**Bos taurus PHB2 – Prohibitin-2 [Q2HJ97]**

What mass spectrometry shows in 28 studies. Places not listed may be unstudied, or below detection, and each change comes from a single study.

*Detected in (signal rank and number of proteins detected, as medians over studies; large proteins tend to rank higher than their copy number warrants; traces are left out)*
• myoblasts [#150 of 4800 (1 study)]
• MDBK cells (Bos taurus with Caprine alphaherpesvirus 1) [#130 of 3100 (1 study)]
• embryo [#110 of 1700 (1 study)]
• MDBK cells [#150 of 3100 (1 study)]
• kidney [#210 of 5200 (1 study)]
• 8-12 cell embryo [#130 of 1600 (1 study)]
• blastocyst [#150 of 2200 (2 studies, 110 to 200)]
• cumulus cells [#170 of 2100 (1 study)]
• cerebral cortex [#140 of 1200 (1 study)]
• 4-6 cell embryo [#180 of 1600 (1 study)]
• granulosa cells [#450 of 4100 (1 study)]
• sperm [#300 of 1700 (3 studies, 290 to 370)]
• arcuate nucleus [#510 of 4300 (1 study)]
• endometrial epithelial cells [#340 of 1700 (1 study)]
• oocytes [#220 of 700 (2 studies, 180 to 270)]
• anterior pituitary [#530 of 3800 (1 study)]
• rumen epithelium [#480 of 3000 (1 study)]
• milk somatic cells [#420 of 1500 (1 study)]
• testis [#810 of 4400 (1 study)]
• corpus luteum [#530 of 1700 (1 study)]
• longissimus thoracis muscle [#380 of 600 (1 study)]
• skeletal muscle [#520 of 940 (1 study)]

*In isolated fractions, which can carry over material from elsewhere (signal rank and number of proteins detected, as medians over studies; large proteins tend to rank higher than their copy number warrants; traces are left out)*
• heart, mitochondria [#110 of 3500 (1 study)]
• retinal rod outer segment discs, membranes [#87 of 380 (1 study)]
• rod outer segments, membranes [#280 of 2900 (1 study)]
• lens cortex, insoluble fraction [#240 of 1200 (1 study)]
• liver, membranes [#290 of 1000 (1 study)]

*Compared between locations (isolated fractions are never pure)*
• outer cortex region 1 vs outer cortex region 2, in insoluble fraction of lens cortex fiber cells from bovine lenses: 1.6x lower (n=4)
• outer cortex region 2 vs inner cortex, in insoluble fraction of lens cortex fiber cells from bovine lenses: 7.8x higher (n=4)